glna-1 (glutaminase) in Caenorhabditis elegans

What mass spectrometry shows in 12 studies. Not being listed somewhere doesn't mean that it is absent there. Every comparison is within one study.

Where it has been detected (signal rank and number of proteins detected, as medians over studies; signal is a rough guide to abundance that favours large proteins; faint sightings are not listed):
  whole organism [rank 2600 of 4500 (3 studies, 2400 to 3500)]
  whole animal [rank 2700 of 5000 (3 studies, 2100 to 2900)]
  young adult [rank 2900 of 4900 (1 study)]
  whole body [rank 3200 of 5100 (3 studies, 2800 to 3200)]

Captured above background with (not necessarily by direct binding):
  DAF-16::TurboID pull-down vs control line pull-down, wild-type background, in streptavidin pull-downs of biotinylated proteins from whole Caenorhabditis elegans animals: 21× (n=3)
  TurboID::NPP-14 pull-down vs TurboID::PIE-1 3'UTR control, in TurboID proximity-labelling pull-downs from adult Caenorhabditis elegans: 3.9× (n=3)